# MSMEG_6593 ATP-binding protein, Mycolicibacterium smegmatis [A0R6L7]

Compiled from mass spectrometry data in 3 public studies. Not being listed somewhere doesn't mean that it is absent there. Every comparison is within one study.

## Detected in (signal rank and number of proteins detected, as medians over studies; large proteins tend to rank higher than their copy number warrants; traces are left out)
cultured cells  #2000 of 3600 (3 studies, 1900 to 2100)

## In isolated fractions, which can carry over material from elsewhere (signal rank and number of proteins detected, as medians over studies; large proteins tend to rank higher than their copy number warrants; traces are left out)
cultured cells, ribosomes  #710 of 3100 (1 study)

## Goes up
heat shock 45 °C for 3 h vs 37 °C, wild type — Mycolicibacterium smegmatis MC2 155 cultures grown in 7H9 medium — 1.6× (n=3)